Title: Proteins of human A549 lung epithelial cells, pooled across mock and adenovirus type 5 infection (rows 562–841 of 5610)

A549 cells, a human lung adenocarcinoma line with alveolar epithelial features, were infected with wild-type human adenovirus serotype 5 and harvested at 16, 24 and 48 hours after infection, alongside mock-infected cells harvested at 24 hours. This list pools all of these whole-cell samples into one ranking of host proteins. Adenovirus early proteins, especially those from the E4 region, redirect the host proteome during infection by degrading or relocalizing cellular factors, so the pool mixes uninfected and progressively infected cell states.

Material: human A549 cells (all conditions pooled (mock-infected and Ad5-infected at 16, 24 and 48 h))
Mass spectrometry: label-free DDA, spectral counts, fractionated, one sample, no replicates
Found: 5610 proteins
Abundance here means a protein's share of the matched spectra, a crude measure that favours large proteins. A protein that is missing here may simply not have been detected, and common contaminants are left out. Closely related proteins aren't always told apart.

Gene name	Protein id	Description	Amount (%)
PSMD6	Q15008	26S proteasome non-ATPase regulatory subunit 6	0.042
PRPF19	Q9UMS4	Pre-mRNA-processing factor 19	0.042
RPL24	P83731	Large ribosomal subunit protein eL24	0.042
ARCN1	P48444	Coatomer subunit delta	0.042
RBM25	P49756	RNA-binding protein 25	0.042
SSBP1	Q04837	Single-stranded DNA-binding protein, mitochondrial	0.042
THOC2	Q8NI27	THO complex subunit 2	0.042
SNRNP70	P08621	U1 small nuclear ribonucleoprotein 70 kDa	0.042
RPL11	P62913	Large ribosomal subunit protein uL5	0.042
YLPM1	P49750	YLP motif-containing protein 1	0.042
PSMD7	P51665	26S proteasome non-ATPase regulatory subunit 7	0.042
RIF1	Q5UIP0	Telomere-associated protein RIF1	0.041
RBBP7	Q16576	Histone-binding protein RBBP7	0.041
HNRNPA0	Q13151	Heterogeneous nuclear ribonucleoprotein A0	0.041
RAB5C	P51148	Ras-related protein Rab-5C	0.041
SMU1	Q2TAY7	WD40 repeat-containing protein SMU1	0.041
DDX6	P26196	Probable ATP-dependent RNA helicase DDX6	0.041
PRDX4	Q13162	Peroxiredoxin-4	0.041
AP1G1	O43747	AP-1 complex subunit gamma-1	0.041
PSMA7	O14818	Proteasome subunit alpha type-7	0.041
PPM1G	O15355	Protein phosphatase 1G	0.041
CYFIP1	Q7L576	Cytoplasmic FMR1-interacting protein 1	0.041
RHOA	P61586	Transforming protein RhoA	0.041
ACOT2	P49753	Acyl-coenzyme A thioesterase 2, mitochondrial	0.041
EIF5	P55010	Eukaryotic translation initiation factor 5	0.041
RPL23	P62829	Large ribosomal subunit protein uL14	0.041
SEPTIN7	Q16181	Septin-7	0.04
RPLP2	P05387	Large ribosomal subunit protein P2	0.04
MDH1	P40925	Malate dehydrogenase, cytoplasmic	0.04
CBR1	P16152	Carbonyl reductase [NADPH] 1	0.04
THRAP3	Q9Y2W1	Thyroid hormone receptor-associated protein 3	0.04
NLN	Q9BYT8	Neurolysin, mitochondrial	0.04
PSIP1	O75475	PC4 and SFRS1-interacting protein	0.04
ITGAV	P06756	Integrin alpha-V	0.04
ARPC2	O15144	Actin-related protein 2/3 complex subunit 2	0.04
METAP2	P50579	Methionine aminopeptidase 2	0.04
MYO18A	Q92614	Unconventional myosin-XVIIIa	0.04
RPL14	P50914	Large ribosomal subunit protein eL14	0.04
SUCLG1	P53597	Succinate--CoA ligase [ADP/GDP-forming] subunit alpha, mitochondrial	0.04
EIF3F	O00303	Eukaryotic translation initiation factor 3 subunit F	0.04
DDX27	Q96GQ7	Probable ATP-dependent RNA helicase DDX27	0.04
ALDH2	P05091	Aldehyde dehydrogenase, mitochondrial	0.04
U2AF2	P26368	Splicing factor U2AF 65 kDa subunit	0.04
FTSJ3	Q8IY81	pre-rRNA 2'-O-ribose RNA methyltransferase FTSJ3	0.04
SEPTIN2	Q15019	Septin-2	0.04
ABCE1	P61221	ATP-binding cassette sub-family E member 1	0.04
CAST	P20810	Calpastatin	0.04
PSAT1	Q9Y617	Phosphoserine aminotransferase	0.04
UTRN	P46939	Utrophin	0.04
ROCK2	O75116	Rho-associated protein kinase 2	0.04
EIF3I	Q13347	Eukaryotic translation initiation factor 3 subunit I	0.04
CD44	P16070	CD44 antigen	0.039
ABCF2	Q9UG63	ATP-binding cassette sub-family F member 2	0.039
CNOT1	A5YKK6	CCR4-NOT transcription complex subunit 1	0.039
PSAP	P07602	Prosaposin	0.039
AP2A2	O94973	AP-2 complex subunit alpha-2	0.039
RPL12	P30050	Large ribosomal subunit protein uL11	0.039
GSPT1	P15170	Eukaryotic peptide chain release factor GTP-binding subunit ERF3A	0.039
HP1BP3	Q5SSJ5	Heterochromatin protein 1-binding protein 3	0.039
ETFB	P38117	Electron transfer flavoprotein subunit beta	0.039
WARS1	P23381	Tryptophan--tRNA ligase, cytoplasmic	0.039
RTN4	Q9NQC3	Reticulon-4	0.039
CRYZ	Q08257	Quinone oxidoreductase	0.039
CDC42	P60953	Cell division control protein 42 homolog	0.039
VDAC3	Q9Y277	Non-selective voltage-gated ion channel VDAC3	0.039
ELAVL1	Q15717	ELAV-like protein 1	0.039
MAPRE1	Q15691	Microtubule-associated protein RP/EB family member 1	0.039
TUBB3	Q13509	Tubulin beta-3 chain	0.039
HSPA2	P54652	Heat shock-related 70 kDa protein 2	0.039
RTRAF	Q9Y224	RNA transcription, translation and transport factor protein	0.039
HNRNPDL	O14979	Heterogeneous nuclear ribonucleoprotein D-like	0.039
BOP1	Q14137	Ribosome biogenesis protein BOP1	0.039
CEBPZ	Q03701	CCAAT/enhancer-binding protein zeta	0.038
MTHFD1L	Q6UB35	Monofunctional C1-tetrahydrofolate synthase, mitochondrial	0.038
EIF4B	P23588	Eukaryotic translation initiation factor 4B	0.038
SYNE1	Q8NF91	Nesprin-1	0.038
PDS5A	Q29RF7	Sister chromatid cohesion protein PDS5 homolog A	0.038
U2SURP	O15042	U2 snRNP-associated SURP motif-containing protein	0.038
OGDH	Q02218	2-oxoglutarate dehydrogenase complex component E1	0.038
SUPT5H	O00267	Transcription elongation factor SPT5	0.038
CDC5L	Q99459	Cell division cycle 5-like protein	0.038
PDHB	P11177	Pyruvate dehydrogenase E1 component subunit beta, mitochondrial	0.038
RBM4	Q9BWF3	RNA-binding protein 4	0.038
TGM2	P21980	Protein-glutamine gamma-glutamyltransferase 2	0.038
ANXA11	P50995	Annexin A11	0.038
FLII	Q13045	Protein flightless-1 homolog	0.038
ATP5F1C	P36542	ATP synthase F(1) complex subunit gamma, mitochondrial	0.038
RPL30	P62888	Large ribosomal subunit protein eL30	0.038
SAFB	Q15424	Scaffold attachment factor B1	0.038
ATP5PO	P48047	ATP synthase peripheral stalk subunit OSCP, mitochondrial	0.038
NAMPT	P43490	Nicotinamide phosphoribosyltransferase	0.037
SMARCC2	Q8TAQ2	SWI/SNF complex subunit SMARCC2	0.037
SEC31A	O94979	Protein transport protein Sec31A	0.037
PDXK	O00764	Pyridoxal kinase	0.037
PSMA4	P25789	Proteasome subunit alpha type-4	0.037
STRAP	Q9Y3F4	Serine-threonine kinase receptor-associated protein	0.037
SUPT6H	Q7KZ85	Transcription elongation factor SPT6	0.037
GTF3C1	Q12789	General transcription factor 3C polypeptide 1	0.037
CPNE3	O75131	Copine-3	0.037
DDX23	Q9BUQ8	Probable ATP-dependent RNA helicase DDX23	0.037
RPS23	P62266	Small ribosomal subunit protein uS12	0.037
ACTR2	P61160	Actin-related protein 2	0.037
TXNDC5	Q8NBS9	Thioredoxin domain-containing protein 5	0.037
TCERG1	O14776	Transcription elongation regulator 1	0.037
SRC	P12931	Proto-oncogene tyrosine-protein kinase Src	0.037
ALCAM	Q13740	CD166 antigen	0.037
BRIX1	Q8TDN6	Ribosome biogenesis protein BRX1 homolog	0.037
PABPC4	Q13310	Polyadenylate-binding protein 4	0.037
CNP	P09543	2',3'-cyclic-nucleotide 3'-phosphodiesterase	0.037
CLIC1	O00299	Chloride intracellular channel protein 1	0.036
ABCF1	Q8NE71	ATP-binding cassette sub-family F member 1	0.036
S100A11	P31949	Protein S100-A11	0.036
EPHA2	P29317	Ephrin type-A receptor 2	0.036
PON2	Q15165	Serum paraoxonase/arylesterase 2	0.036
ITPR3	Q14573	Inositol 1,4,5-trisphosphate-gated calcium channel ITPR3	0.036
CSNK2A1	P68400	Casein kinase II subunit alpha	0.036
AK2	P54819	Adenylate kinase 2, mitochondrial	0.036
UBTF	P17480	Nucleolar transcription factor 1	0.036
RPL28	P46779	Large ribosomal subunit protein eL28	0.036
CALM3	P0DP25	Calmodulin-3	0.036
SART3	Q15020	Spliceosome associated factor 3, U4/U6 recycling protein	0.036
OAT	P04181	Ornithine aminotransferase, mitochondrial	0.036
CALU	O43852	Calumenin	0.036
TBL3	Q12788	Transducin beta-like protein 3	0.036
PRPF40A	O75400	Pre-mRNA-processing factor 40 homolog A	0.036
SRSF7	Q16629	Serine/arginine-rich splicing factor 7	0.036
SRSF6	Q13247	Serine/arginine-rich splicing factor 6	0.036
MDN1	Q9NU22	Midasin	0.036
RPL21	P46778	Large ribosomal subunit protein eL21	0.036
ATP6V1A	P38606	V-type proton ATPase catalytic subunit A	0.036
SQOR	Q9Y6N5	Sulfide:quinone oxidoreductase, mitochondrial	0.036
VAPA	Q9P0L0	Vesicle-associated membrane protein-associated protein A	0.036
PCYOX1	Q9UHG3	Prenylcysteine oxidase 1	0.036
GNAI3	P08754	Guanine nucleotide-binding protein G(i) subunit alpha-3	0.036
NSF	P46459	Vesicle-fusing ATPase	0.035
HCFC1	P51610	Host cell factor 1	0.035
IDH2	P48735	Isocitrate dehydrogenase [NADP], mitochondrial	0.035
RBM39	Q14498	RNA-binding protein 39	0.035
MAT2A	P31153	S-adenosylmethionine synthase isoform type-2	0.035
MARS1	P56192	Methionine--tRNA ligase, cytoplasmic	0.035
CYCS	P99999	Cytochrome c	0.035
PGAM5	Q96HS1	Serine/threonine-protein phosphatase PGAM5, mitochondrial	0.035
PSMA6	P60900	Proteasome subunit alpha type-6	0.035
DKC1	O60832	H/ACA ribonucleoprotein complex subunit DKC1	0.035
CAPZB	P47756	F-actin-capping protein subunit beta	0.035
UPF1	Q92900	Regulator of nonsense transcripts 1	0.035
NUCB1	Q02818	Nucleobindin-1	0.035
TRIP12	Q14669	E3 ubiquitin-protein ligase TRIP12	0.035
RCN1	Q15293	Reticulocalbin-1	0.035
GFM1	Q96RP9	Elongation factor G, mitochondrial	0.035
POLR2A	P24928	DNA-directed RNA polymerase II subunit RPB1	0.035
PCBP2	Q15366	Poly(rC)-binding protein 2	0.035
KHDRBS1	Q07666	KH domain-containing, RNA-binding, signal transduction-associated protein 1	0.035
SLC7A5	Q01650	Large neutral amino acids transporter small subunit 1	0.035
NOL6	Q9H6R4	Nucleolar protein 6	0.035
MPRIP	Q6WCQ1	Myosin phosphatase Rho-interacting protein	0.034
HARS1	P12081	Histidine--tRNA ligase, cytoplasmic	0.034
GNL3	Q9BVP2	Guanine nucleotide-binding protein-like 3	0.034
PSME2	Q9UL46	Proteasome activator complex subunit 2	0.034
CACYBP	Q9HB71	Calcyclin-binding protein	0.034
OLA1	Q9NTK5	Obg-like ATPase 1	0.034
CAPNS1	P04632	Calpain small subunit 1	0.034
NSDHL	Q15738	Sterol-4-alpha-carboxylate 3-dehydrogenase, decarboxylating	0.034
MISP	Q8IVT2	Mitotic interactor and substrate of PLK1	0.034
PNP	P00491	Purine nucleoside phosphorylase	0.034
RCC2	Q9P258	Protein RCC2	0.034
SYMPK	Q92797	Symplekin	0.034
RPL37A	P61513	Large ribosomal subunit protein eL43	0.034
ME1	P48163	NADP-dependent malic enzyme	0.034
CAPRIN1	Q14444	Caprin-1	0.034
PRKCA	P17252	Protein kinase C alpha type	0.034
CTSB	P07858	Cathepsin B	0.034
TBRG4	Q969Z0	FAST kinase domain-containing protein 4	0.034
ATP5PB	P24539	ATP synthase peripheral stalk subunit b, mitochondrial	0.034
COX5B	P10606	Cytochrome c oxidase subunit 5B, mitochondrial	0.034
FAF2	Q96CS3	FAS-associated factor 2	0.033
RNPEP	Q9H4A4	Aminopeptidase B	0.033
RPL27A	P46776	Large ribosomal subunit protein uL15	0.033
DLST	P36957	Dihydrolipoyllysine-residue succinyltransferase component of 2-oxoglutarate dehydrogenase complex, mitochondrial	0.033
PSMA2	P25787	Proteasome subunit alpha type-2	0.033
PELP1	Q8IZL8	Proline-, glutamic acid- and leucine-rich protein 1	0.033
DIAPH1	O60610	Protein diaphanous homolog 1	0.033
USP39	Q53GS9	Ubiquitin carboxyl-terminal hydrolase 39	0.033
LAMB1	P07942	Laminin subunit beta-1	0.033
RPL35A	P18077	Large ribosomal subunit protein eL33	0.033
NUDT21	O43809	Cleavage and polyadenylation specificity factor subunit 5	0.033
PGM1	P36871	Phosphoglucomutase-1	0.033
NUDC	Q9Y266	Nuclear migration protein nudC	0.033
RPA1	P27694	Replication protein A 70 kDa DNA-binding subunit	0.033
ABCD3	P28288	ATP-binding cassette sub-family D member 3	0.033
PSMB2	P49721	Proteasome subunit beta type-2	0.033
ATP5PD	O75947	ATP synthase peripheral stalk subunit d, mitochondrial	0.033
CCAR1	Q8IX12	Cell division cycle and apoptosis regulator protein 1	0.033
RPL35	P42766	Large ribosomal subunit protein uL29	0.033
PRPS1	P60891	Ribose-phosphate pyrophosphokinase 1	0.033
PNN	Q9H307	Pinin	0.033
PSMB3	P49720	Proteasome subunit beta type-3	0.033
DSP	P15924	Desmoplakin	0.033
DEK	P35659	Protein DEK	0.033
BUB3	O43684	Mitotic checkpoint protein BUB3	0.033
NOC3L	Q8WTT2	Nucleolar complex protein 3 homolog	0.032
DNAJC7	Q99615	DnaJ homolog subfamily C member 7	0.032
NIBAN2	Q96TA1	Protein Niban 2	0.032
RAB11B	Q15907	Ras-related protein Rab-11B	0.032
PDS5B	Q9NTI5	Sister chromatid cohesion protein PDS5 homolog B	0.032
SARS2	Q9NP81	Serine--tRNA ligase, mitochondrial	0.032
RPS24	P62847	Small ribosomal subunit protein eS24	0.032
RAD23B	P54727	UV excision repair protein RAD23 homolog B	0.032
DRG1	Q9Y295	Developmentally-regulated GTP-binding protein 1	0.032
XPO7	Q9UIA9	Exportin-7	0.032
PLIN3	O60664	Perilipin-3	0.032
GALNT2	Q10471	Polypeptide N-acetylgalactosaminyltransferase 2	0.032
CTNNB1	P35222	Catenin beta-1	0.032
ACACA	Q13085	Acetyl-CoA carboxylase 1	0.032
FARSA	Q9Y285	Phenylalanine--tRNA ligase alpha subunit	0.032
PPA1	Q15181	Inorganic pyrophosphatase	0.032
CSRP1	P21291	Cysteine and glycine-rich protein 1	0.032
TSR1	Q2NL82	Pre-rRNA-processing protein TSR1 homolog	0.032
PSMA3	P25788	Proteasome subunit alpha type-3	0.032
PDHA1	P08559	Pyruvate dehydrogenase E1 component subunit alpha, somatic form, mitochondrial	0.032
TPT1	P13693	Translationally-controlled tumor protein	0.032
SRSF9	Q13242	Serine/arginine-rich splicing factor 9	0.032
STAT3	P40763	Signal transducer and activator of transcription 3	0.032
ME2	P23368	NAD-dependent malic enzyme, mitochondrial	0.032
LETM1	O95202	Mitochondrial proton/calcium exchanger protein	0.032
GNB1	P62873	Guanine nucleotide-binding protein G(I)/G(S)/G(T) subunit beta-1	0.032
NUP107	P57740	Nuclear pore complex protein Nup107	0.032
RPS21	P63220	Small ribosomal subunit protein eS21	0.031
SUCLG2	Q96I99	Succinate--CoA ligase [GDP-forming] subunit beta, mitochondrial	0.031
NMT1	P30419	Glycylpeptide N-tetradecanoyltransferase 1	0.031
TIMM50	Q3ZCQ8	Mitochondrial import inner membrane translocase subunit TIM50	0.031
ARHGDIA	P52565	Rho GDP-dissociation inhibitor 1	0.031
PALLD	Q8WX93	Palladin	0.031
CPT1A	P50416	Carnitine O-palmitoyltransferase 1, liver isoform	0.031
XPO5	Q9HAV4	Exportin-5	0.031
STT3B	Q8TCJ2	Dolichyl-diphosphooligosaccharide--protein glycosyltransferase subunit STT3B	0.031
EXOSC10	Q01780	Exosome complex component 10	0.031
YWHAH	Q04917	14-3-3 protein eta	0.031
PSPC1	Q8WXF1	Paraspeckle component 1	0.031
USO1	O60763	General vesicular transport factor p115	0.031
ACO2	Q99798	Aconitate hydratase, mitochondrial	0.031
FDXR	P22570	NADPH:adrenodoxin oxidoreductase, mitochondrial	0.031
LUC7L2	Q9Y383	Putative RNA-binding protein Luc7-like 2	0.031
BLVRB	P30043	Flavin reductase (NADPH)	0.031
H2AZ2	Q71UI9	Histone H2A.V	0.031
PAFAH1B1	P43034	Platelet-activating factor acetylhydrolase IB subunit beta	0.031
DDX54	Q8TDD1	ATP-dependent RNA helicase DDX54	0.031
SLC27A2	O14975	Long-chain fatty acid transport protein 2	0.031
RCC1	P18754	Regulator of chromosome condensation	0.031
GBF1	Q92538	Golgi-specific brefeldin A-resistance guanine nucleotide exchange factor 1	0.031
SET	Q01105	Protein SET	0.031
WDR3	Q9UNX4	WD repeat-containing protein 3	0.031
TPM3	P06753	Tropomyosin alpha-3 chain	0.031
NAP1L1	P55209	Nucleosome assembly protein 1-like 1	0.031
SLC1A5	Q15758	Neutral amino acid transporter B(0)	0.031
IDE	P14735	Insulin-degrading enzyme	0.031
NDUFS3	O75489	NADH dehydrogenase [ubiquinone] iron-sulfur protein 3, mitochondrial	0.031
POLR2B	P30876	DNA-directed RNA polymerase II subunit RPB2	0.031
OPA1	O60313	Dynamin-like GTPase OPA1, mitochondrial	0.031
SNRPA1	P09661	U2 small nuclear ribonucleoprotein A'	0.03
URB1	O60287	Nucleolar pre-ribosomal-associated protein 1	0.03
GTF2I	P78347	General transcription factor II-I	0.03
KLC1	Q07866	Kinesin light chain 1	0.03
ERO1A	Q96HE7	ERO1-like protein alpha	0.03
UTP4	Q969X6	U3 small nucleolar RNA-associated protein 4 homolog	0.03
ANP32B	Q92688	Acidic leucine-rich nuclear phosphoprotein 32 family member B	0.03
PRDX5	P30044	Peroxiredoxin-5, mitochondrial	0.03
TNKS1BP1	Q9C0C2	182 kDa tankyrase-1-binding protein	0.03
ARPC1B	O15143	Actin-related protein 2/3 complex subunit 1B	0.03
MCCC2	Q9HCC0	Methylcrotonoyl-CoA carboxylase beta chain, mitochondrial	0.03
ALYREF	Q86V81	THO complex subunit 4	0.03
CUL4B	Q13620	Cullin-4B	0.03
DHX29	Q7Z478	ATP-dependent RNA helicase DHX29	0.03
SF1	Q15637	Splicing factor 1	0.03
TEX10	Q9NXF1	Testis-expressed protein 10	0.03
HSPBP1	Q9NZL4	Hsp70-binding protein 1	0.03
SLC25A11	Q02978	Mitochondrial 2-oxoglutarate/malate carrier protein	0.03
RPS26	P62854	Small ribosomal subunit protein eS26	0.03
CBX1	P83916	Chromobox protein homolog 1	0.03
DHX30	Q7L2E3	ATP-dependent RNA helicase DHX30	0.03